Protein RISC-INTERACTING CLEARING 3'-5' EXORIBONUCLEASE 1 (RICE1) in Arabidopsis thaliana

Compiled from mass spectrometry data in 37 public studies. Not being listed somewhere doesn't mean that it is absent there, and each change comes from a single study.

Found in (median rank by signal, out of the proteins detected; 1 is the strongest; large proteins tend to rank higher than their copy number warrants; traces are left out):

dry seed [no. 240 of 2800 (1 study)]
leaf trichomes [no. 360 of 940 (1 study)]
cultured cells [no. 690 of 3500 (3 studies, 300 to 2800)]
shoot [no. 1200 of 5200 (4 studies, 880 to 2400)]
root [no. 1300 of 5700 (6 studies, 790 to 2500)]
rosette [no. 1900 of 4600 (2 studies, 1400 to 2400)]
seedling [no. 2000 of 5000 (10 studies, middle half 1400 to 2500)]
seed [no. 2600 of 7800 (1 study)]
leaf [no. 2200 of 4300 (1 study)]
cell suspension culture [no. 2500 of 4800 (1 study)]
whole plant [no. 2800 of 4500 (4 studies, 2500 to 7100)]
leaf epidermis (Arabidopsis thaliana with Fusarium graminearum) [no. 2500 of 3600 (1 study)]

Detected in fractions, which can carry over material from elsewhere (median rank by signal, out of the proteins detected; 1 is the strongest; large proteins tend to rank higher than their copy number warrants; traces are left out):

leaf, cell wall [no. 220 of 2300 (1 study)]
seed, polysomes [no. 680 of 5300 (1 study)]
inflorescence, nuclei-enriched extract [no. 890 of 3200 (1 study)]
seed, monosomes [no. 1800 of 6300 (1 study)]

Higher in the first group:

6-day-old Arabidopsis thaliana Col-0 seedlings | lincomycin vs untreated, in Col-0 | 2.2x (n=3)
Arabidopsis thaliana Col-0 plants | carbon starvation vs control with carbon | quantified only in carbon starvation (n=4)

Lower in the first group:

Arabidopsis thaliana suspension cell cultures | phosphate vs phosphite | 1.8x (n=4)
Arabidopsis thaliana Col-0 plants | nitrogen starvation vs control with nitrogen | 1.6x (n=4)

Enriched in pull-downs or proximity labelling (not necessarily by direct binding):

pull-downs from leaves of four-week-old Arabidopsis thaliana plants 24 h after inoculation with Pseudomonas syringae pv. maculicola ES4326 | K48-linked tetraubiquitin pull-down vs monoubiquitin | 20x (n=3)
pull-downs from leaves of four-week-old Arabidopsis thaliana plants 24 h after inoculation with Pseudomonas syringae pv. maculicola ES4326 | M1-linked tetraubiquitin pull-down vs monoubiquitin | 40x (n=3)
pull-downs from leaves of four-week-old Arabidopsis thaliana plants 24 h after spraying with 0.5 mM salicylic acid | K48-linked tetraubiquitin pull-down vs monoubiquitin | 13x (n=3)
pull-downs from leaves of four-week-old Arabidopsis thaliana plants 24 h after spraying with 0.5 mM salicylic acid | M1-linked tetraubiquitin pull-down vs monoubiquitin | 21x (n=3)
anti-FLAG pull-downs from roots of Arabidopsis thaliana fei1fei2 seedlings | FLAG-tagged wild-type HSP70-1 pull-down vs untagged control | 3x (n=6)